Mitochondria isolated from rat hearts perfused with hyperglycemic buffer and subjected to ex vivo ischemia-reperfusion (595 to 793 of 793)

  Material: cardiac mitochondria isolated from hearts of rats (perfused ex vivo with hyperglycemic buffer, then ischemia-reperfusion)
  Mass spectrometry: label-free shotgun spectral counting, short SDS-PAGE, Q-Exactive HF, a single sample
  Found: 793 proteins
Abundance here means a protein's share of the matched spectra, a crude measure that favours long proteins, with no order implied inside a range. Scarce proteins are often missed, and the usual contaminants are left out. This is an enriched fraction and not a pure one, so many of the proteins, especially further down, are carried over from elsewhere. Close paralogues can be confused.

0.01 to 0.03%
A0ABK0LH17 (Pyruvate kinase); Aars2 (Alanine--tRNA ligase, mitochondrial) [D3ZX08]: known location: mitochondrion; Abcb10 (ATP-binding cassette sub-family B member 10, mitochondrial) [Q5FVL8]; Ablim1 (Actin-binding LIM protein 1) [A0A8I5Y6A1]; Acot11 (Acyl-coenzyme A thioesterase 11) [F1LX28]; Acta1 (Actin, alpha skeletal muscle) [P68136]: known location: cytoplasm and cytoskeleton; Actr2 (Actin-related protein 2) [Q5M7U6]: known location: cytoplasm and cytoskeleton; Actr3 (Actin-related protein 3) [Q4V7C7]: known location: cytoplasm and cytoskeleton; Acy1a (Aminoacylase-1A) [Q6AYS7]: known location: cytoplasm; Adk (Adenosine kinase) [Q64640]: known location: nucleus; Adprhl1 (Inactive ADP-ribosyltransferase ARH2) [Q5XIB3]: known location: cytoplasm and myofibril; Agk (Acylglycerol kinase, mitochondrial) [D3Z9L0]; Ahcy (Adenosylhomocysteinase) [P10760]: known location: cytoplasm and melanosome; Aoc3 (Amine oxidase [copper-containing] 3) [O08590]: known location: cell membrane; Ap2m1 (AP-2 complex subunit mu) [P84092]: known location: cell membrane and membrane; Arf1 (ADP-ribosylation factor 1) [P84079]: known location: Golgi and synapse; Arl6ip5 (PRA1 family protein 3) [Q9ES40]: known location: endoplasmic reticulum and cell membrane; Art3 (NAD(P)(+)--arginine ADP-ribosyltransferase) [A0A8I6A9H4]; Atp5if1 (ATPase inhibitor, mitochondrial) [Q03344]: known location: mitochondrion; Bst2 (Bone marrow stromal antigen 2) [Q811A2]: known location: Golgi and cell membrane; Camk2b (Calcium/calmodulin-dependent protein kinase type II subunit beta) [P08413]: known location: sarcoplasmic reticulum membrane and synapse; Cand1 (Cullin-associated NEDD8-dissociated protein 1) [P97536]: known location: cytoplasm and nucleus; Cap1 (Adenylyl cyclase-associated protein 1) [Q08163]: known location: cell membrane; Capn2 (Calpain-2 catalytic subunit) [Q07009]: known location: cytoplasm and cell membrane.
Caprin1 (Caprin-1) [Q5M9G3]: known location: cytoplasm and cytoplasmic ribonucleoprotein granule; Capzb (F-actin-capping protein subunit beta) [Q5XI32]: known location: cytoplasm and cytoskeleton; Cd47 (Leukocyte surface antigen CD47) [P97829]: known location: cell membrane; Cds2 (Phosphatidate cytidylyltransferase 2) [Q91XU8]: known location: endoplasmic reticulum; Ces1d (Carboxylesterase 1D) [P16303]: known location: endoplasmic reticulum and cytoplasm; Cluh (Clustered mitochondria protein homolog) [A0A0U1RRV5]; Col6a2 (Collagen alpha-2(VI) chain) [A6JKC0]; Copa (Coatomer subunit alpha) [G3V6T1]; Copb2 (Coatomer subunit beta') [O35142]: known location: cytoplasm and cytosol; Coq10a (Coenzyme Q-binding protein COQ10 homolog B, mitochondrial) [A0A0G2JYY6]; Coq5 (2-methoxy-6-polyprenyl-1,4-benzoquinol methylase, mitochondrial) [Q4G064]: known location: mitochondrion; Coq7 (NADPH-dependent 3-demethoxyubiquinone 3-hydroxylase, mitochondrial) [Q63619]: known location: mitochondrion; Cox15 (COX15 homolog, cytochrome c oxidase assembly protein (Yeast), isoform CRA_a) [A6JHD6]; Cspg4 (Chondroitin sulfate proteoglycan 4) [Q00657]: known location: cell membrane and apical cell membrane; Ctnnb1 (Catenin beta-1) [Q9WU82]: known location: cytoplasm and nucleus; Ctsd (Cathepsin D) [P24268]: known location: lysosome and melanosome; Cul5 (Cullin-5) [Q9JJ31]: known location: nucleus; Dag1 (Dystroglycan 1) [F1M8K0]; Dbi (Acyl-CoA-binding protein) [P11030]: known location: endoplasmic reticulum and Golgi; Dcakd (Dephospho-CoA kinase domain-containing protein) [Q6AY55]; Dctn2 (Dynactin subunit 2) [Q6AYH5]: known location: cytoplasm and cytoskeleton; Ddb1 (DNA damage-binding protein 1) [Q9ESW0]: known location: cytoplasm and nucleus; Ddost (Dolichyl-diphosphooligosaccharide--protein glycosyltransferase 48 kDa subunit) [Q641Y0]: known location: endoplasmic reticulum; Ddt (D-dopachrome decarboxylase) [P80254]: known location: cytoplasm.
Ddx3x (RNA helicase) [D4ADE8]; Dmac2l (ATP synthase subunit s, mitochondrial) [Q5XIM4]: known location: mitochondrion; Dnm2 (Dynamin-2) [P39052]: known location: cytoplasm and cytoskeleton; Dpp4 (Dipeptidyl peptidase 4) [P14740]: known location: secreted and cell membrane; Dpysl3 (Dihydropyrimidinase-related protein 3) [Q62952]: known location: cytoplasm and cell projection; Ecsit (Evolutionarily conserved signaling intermediate in Toll pathway, mitochondrial) [Q5XIC2]: known location: cytoplasm and nucleus; Eif4g1 (Eukaryotic translation initiation factor 4 gamma 1) [D3ZU13]; Eif5a (Eukaryotic translation initiation factor 5A-1) [Q3T1J1]: known location: cytoplasm and nucleus; Enpep (Glutamyl aminopeptidase) [P50123]: known location: cell membrane; Entpd2 (Ectonucleoside triphosphate diphosphohydrolase 2) [O35795]: known location: cell membrane; Epb41l2 (Erythrocyte membrane protein band 4.1-like 2) [A0A0G2K162]; Ephx2 (Bifunctional epoxide hydrolase 2) [P80299]: known location: cytoplasm and peroxisome; Erp44 (Endoplasmic reticulum resident protein 44) [A6KJF6]; Fahd2a (Oxaloacetate tautomerase Fahd2a, mitochondrial) [B2RYW9]: known location: mitochondrion; Farsb (Phenylalanine--tRNA ligase beta subunit) [Q68FT7]; Fermt2 (FERM domain containing kindlin 2) [A0A8I6G699]; Fhl1 (Four and a half LIM domains protein 1) [Q9WUH4]: known location: cytoplasm; Fkbp1a (Peptidyl-prolyl cis-trans isomerase FKBP1A) [Q62658]: known location: cytoplasm and cytosol; Flnb (Filamin B) [A0A0G2JXT8]; Fxr1 (RNA-binding protein FXR1) [Q5XI81]: known location: cytoplasm and cytoplasmic ribonucleoprotein granule; G3bp1 (Ras GTPase-activating protein-binding protein 1) [D3ZYS7]; Ganab (Glucosidase II alpha subunit) [D3ZAN3]; Gars1 (Glycine--tRNA ligase) [Q5I0G4]: known location: cytoplasm and mitochondrion; Gfm2 (Ribosome-releasing factor 2, mitochondrial) [Q5BJP6]: known location: mitochondrion.
Gk (Glycerol kinase) [Q63060]: known location: mitochondrion and nucleus; Gnb1 (Guanine nucleotide-binding protein G(I)/G(S)/G(T) subunit beta-1) [P54311]; Gnb3 (Guanine nucleotide-binding protein G(I)/G(S)/G(T) subunit beta-3) [P52287]; Gpd2 (Glycerol-3-phosphate dehydrogenase, mitochondrial) [P35571]: known location: mitochondrion; Gstp1 (Glutathione S-transferase P) [P04906]: known location: cytoplasm and mitochondrion; Gyg1 (Glycogenin-1) [O08730]: known location: cytoplasm and nucleus; Hbb (Hemoglobin subunit beta-1) [P02091]; Hdlbp (Vigilin) [Q9Z1A6]: known location: cytoplasm and nucleus; Hmgcl (Hydroxymethylglutaryl-CoA lyase, mitochondrial) [P97519]: known location: mitochondrion and peroxisome; Hnrnph1 (Heterogeneous nuclear ribonucleoprotein H) [Q8VHV7]: known location: nucleus and nucleoplasm; Hnrnpu (Heterogeneous nuclear ribonucleoprotein U) [Q6IMY8]: known location: nucleus and chromosome; Hspa1b (Heat shock 70 kDa protein 1B) [P0DMW1]: known location: cytoplasm and cytoskeleton; Hyou1 (Hypoxia up-regulated protein 1) [Q63617]: known location: endoplasmic reticulum; Iba57 (Iron-sulfur cluster assembly factor IBA57, mitochondrial) [D4ADG2]; Lgals1 (Galectin-1) [P11762]: known location: secreted and extracellular space; Lman1 (Protein ERGIC-53) [Q62902]: known location: endoplasmic reticulum and Golgi; LOC120096281 (Heterogeneous nuclear ribonucleoprotein A3-like) [A0ABK0LMP4]; Lypla1 (Acyl-protein thioesterase 1) [P70470]: known location: cytoplasm and cell membrane; Mapk3 (Mitogen-activated protein kinase 3) [P21708]: known location: cytoplasm and nucleus; Mavs (Mitochondrial antiviral-signaling protein) [Q66HG9]: known location: mitochondrion and peroxisome; Mif (Macrophage migration inhibitory factor) [P30904]: known location: secreted and cytoplasm; Mipep (Mitochondrial intermediate peptidase) [Q01992]: known location: mitochondrion; Mrpl12 (Large ribosomal subunit protein bL12m) [D3ZXF9]; Mrpl15 (Large ribosomal subunit protein uL15m) [A6JFJ5].
Mrpl28 (Large ribosomal subunit protein bL28m) [A0A8I6AFT9]; Mrpl37 (Large ribosomal subunit protein mL37) [Q6AXT0]: known location: mitochondrion; Mrps30 (Mitochondrial ribosomal protein S30) [A0A8I6AUY4]; Mt-co1 (Cytochrome c oxidase subunit 1) [P05503]: known location: mitochondrion; Mt-cyb (Cytochrome b) [P00159]: known location: mitochondrion; Mtfr1l (Mitochondrial fission regulator 1-like) [Q5XII9]: known location: mitochondrion; Mtif2 (Translation initiation factor IF-2, mitochondrial) [A0ABZ3NN93]; Mvp (Major vault protein) [Q62667]: known location: cytoplasm and nucleus; Myadm (Myeloid-associated differentiation marker) [Q6VBQ5]: known location: membrane; Myh13 (Myosin heavy chain 13) [A0A8I6AIQ9]; Nap1l4 (Nucleosome assembly protein 1-like 4) [Q5U2Z3]: known location: nucleus and cytoplasm; Ncl (Nucleolin) [P13383]: known location: nucleus and nucleolus; Nedd4a (E3 ubiquitin-protein ligase) [A6KEM8]; Nexn (Nexilin) [Q9Z2J4]: known location: cytoplasm and cytoskeleton; Obscn (Obscurin, cytoskeletal calmodulin and titin-interacting RhoGEF) [A0A0G2JUP3]; Ola1 (Obg-like ATPase 1) [A0JPJ7]: known location: cytoplasm and nucleus; Oplah (5-oxoprolinase) [P97608]: known location: cytoplasm and cytosol; Oxa1l (OXA1L, mitochondrial inner membrane protein) [D3ZRH1]; Pbxip1 (Pre-B-cell leukemia transcription factor-interacting protein 1) [A2VD12]: known location: cytoplasm and cytoskeleton; Pcbp1 (Poly(rC) binding protein 1) [A0A8I6AH91]; Pdcd6ip (Programmed cell death 6-interacting protein) [Q9QZA2]: known location: cytoplasm and cytosol; Pdia4 (Protein disulfide-isomerase A4) [P38659]: known location: endoplasmic reticulum and melanosome; Pdp1 ([Pyruvate dehydrogenase [acetyl-transferring]]-phosphatase 1, mitochondrial) [O88483]: known location: mitochondrion; Pecr (Peroxisomal trans-2-enoyl-CoA reductase) [Q9WVK3]: known location: peroxisome.
Pfn1 (Profilin-1) [P62963]: known location: cytoplasm and cytoskeleton; Phyh (Phytanoyl-CoA dioxygenase, peroxisomal) [P57093]: known location: peroxisome; Pmpcb (Mitochondrial-processing peptidase subunit beta) [Q03346]: known location: mitochondrion; Pnpo (Pyridoxine-5'-phosphate oxidase) [O88794]; Ppib (Peptidyl-prolyl cis-trans isomerase B) [P24368]: known location: endoplasmic reticulum and melanosome; Ppm1a (Protein phosphatase 1A) [P20650]: known location: nucleus and cytoplasm; Prkcsh (Glucosidase 2 subunit beta) [F7EM53]; Psma1 (Proteasome subunit alpha type-1) [P18420]: known location: cytoplasm and nucleus; Psma3 (Proteasome subunit alpha type-3) [P18422]: known location: cytoplasm and nucleus; Psma7 (Proteasome subunit alpha type-7) [P48004]: known location: cytoplasm and nucleus; Psmc4 (26S proteasome regulatory subunit 6B) [Q63570]: known location: cytoplasm and nucleus; Psmd11 (26S proteasome non-ATPase regulatory subunit 11) [F1LMZ8]: known location: nucleus and cytoplasm; Psmd2 (26S proteasome non-ATPase regulatory subunit 2) [Q4FZT9]; Ptcd3 (Small ribosomal subunit protein mS39) [A0A8I6ANU2]; Ptgis (Prostacyclin synthase) [Q62969]: known location: endoplasmic reticulum; Ptgr1 (Prostaglandin reductase 1) [P97584]: known location: cytoplasm; Q642A4 (UPF0598 protein C8orf82 homolog); Rab11a (Ras-related protein Rab-11A) [P62494]: known location: cell membrane and endosome membrane; Rab35 (Ras-related protein Rab-35) [Q5U316]: known location: cell membrane and membrane; Rab5c (small monomeric GTPase) [F7ERX6]; Rab7a (Ras-related protein Rab-7a) [P09527]: known location: cytoplasmic vesicle and phagosome membrane; rCG_26696 (non-specific serine/threonine protein kinase) [A6HMI4]; rCG_33529 (RCG33529, isoform CRA_c) [A6HIL3]; Rdh13 (Retinol dehydrogenase 13) [A0ABK0LU16].
Rdx (Radixin) [Q5PQK5]; Rhot1 (Mitochondrial Rho GTPase) [A1L1L6]: known location: mitochondrion; Rpl10 (Large ribosomal subunit protein uL16) [Q6PDV7]: known location: cytoplasm; Rpl13a (Large ribosomal subunit protein uL13) [P35427]: known location: cytoplasm; Rpl15 (Large ribosomal subunit protein eL15) [P61314]: known location: cytoplasm; Rpl24 (Large ribosomal subunit protein eL24) [P83732]: known location: cytoplasm; Rpl26 (Large ribosomal subunit protein uL24) [P12749]: known location: cytoplasm; Rpl27a (Large ribosomal subunit protein uL15) [P18445]: known location: cytoplasm; Rpl4 (Large ribosomal subunit protein uL4) [P50878]: known location: cytoplasm; Rpl7 (Large ribosomal subunit protein uL30) [P05426]: known location: cytoplasm; Rpl9 (Large ribosomal subunit protein uL6) [P17077]: known location: cytoplasm; Rpn1 (Dolichyl-diphosphooligosaccharide--protein glycosyltransferase subunit 1) [P07153]: known location: endoplasmic reticulum; Rps10 (Small ribosomal subunit protein eS10) [P63326]: known location: cytoplasm and nucleus; Rps11 (Small ribosomal subunit protein uS17) [P62282]: known location: cytoplasm and nucleus; Rps13 (Small ribosomal subunit protein uS15) [P62278]: known location: cytoplasm and nucleus; Rps2 (Small ribosomal subunit protein uS5) [P27952]: known location: cytoplasm and nucleus; Rps20 (Small ribosomal subunit protein uS10) [P60868]: known location: cytoplasm; Rps25 (Small ribosomal subunit protein eS25) [P62853]: known location: cytoplasm; Rps26 (Small ribosomal subunit protein eS26) [P62856]: known location: cytoplasm and cytosol; Rps7 (Small ribosomal subunit protein eS7) [P62083]: known location: cytoplasm and cytoskeleton; Rtn4 (Reticulon-4) [Q9JK11]: known location: endoplasmic reticulum and cell membrane; Sco1 (Similar to SCO cytochrome oxidase deficient homolog 1 (Yeast) (Predicted)) [A6HFH6]; Septin2 (Septin-2) [Q91Y81]: known location: cytoplasm and cytoskeleton; Sgcg (Gamma-sarcoglycan) [A6K6B2].
Sh3glb1 (Endophilin-B1) [Q6AYE2]: known location: cytoplasm and Golgi; Slc12a7 (Solute carrier family 12 member 7) [Q5RK27]: known location: cell membrane; Slc25a34 (Solute carrier family 25 member 34) [Q5XIF9]: known location: mitochondrion; Slc44a2 (Choline transporter-like protein 2) [B4F795]: known location: cell membrane and mitochondrion; Slirp (SRA stem-loop-interacting RNA-binding protein, mitochondrial) [D4A4W6]; Spryd4 (SPRY domain-containing protein 4) [Q4FZT8]; Stip1 (Stress-induced-phosphoprotein 1) [O35814]: known location: cytoplasm and nucleus; Sts (Steryl-sulfatase) [P15589]: known location: microsome membrane and endoplasmic reticulum; Suox (Sulfite oxidase, mitochondrial) [Q07116]: known location: mitochondrion; Surf1 (Surfeit locus protein 1) [Q9QXU2]: known location: mitochondrion; Tagln2 (Transgelin-2) [Q5XFX0]; Tars2 (Threonine--tRNA ligase, mitochondrial) [Q68FW7]: known location: mitochondrion; Tecr (Very-long-chain enoyl-CoA reductase) [Q64232]: known location: endoplasmic reticulum; Tfam (Transcription factor A, mitochondrial) [Q91ZW1]: known location: mitochondrion and nucleus; Tfrc (Transferrin receptor protein 1) [Q99376]: known location: cell membrane and melanosome; Timm17a (Mitochondrial import inner membrane translocase subunit Tim17-A) [O35092]: known location: mitochondrion; Tmed10 (Transmembrane emp24 domain-containing protein 10) [Q63584]: known location: endoplasmic reticulum and Golgi; Tmod1 (Tropomodulin-1) [P70567]: known location: cytoplasm and cytoskeleton; Tom1 (Target of myb1 homolog (Chicken), isoform CRA_a) [A6JY95]; Tomm40 (Mitochondrial import receptor subunit TOM40 homolog) [Q75Q40]: known location: mitochondrion; Tpm4 (Tropomyosin alpha-4 chain) [P09495]: known location: cytoplasm and cytoskeleton; Ube2n (Ubiquitin-conjugating enzyme E2 N) [Q9EQX9]; Unc45b (Protein unc-45 homolog B) [D4A8U9]; Uqcc1 (RCG37273, isoform CRA_a) [M0RAB6].
Uso1 (General vesicular transport factor p115) [P41542]: known location: cytoplasm and cytosol; Usp5 (Ubiquitin carboxyl-terminal hydrolase) [A6ILL7]; Vars1 (Valine--tRNA ligase) [Q04462]; Vat1 (Synaptic vesicle membrane protein VAT-1 homolog) [Q3MIE4]: known location: cytoplasm and mitochondrion; Xdh (Xanthine dehydrogenase/oxidase) [P22985]: known location: peroxisome and cytoplasm; Yme1l1 (ATP-dependent zinc metalloprotease YME1L1) [Q925S8]: known location: mitochondrion; Ywhah (14-3-3 protein eta) [P68511]: known location: cytoplasm.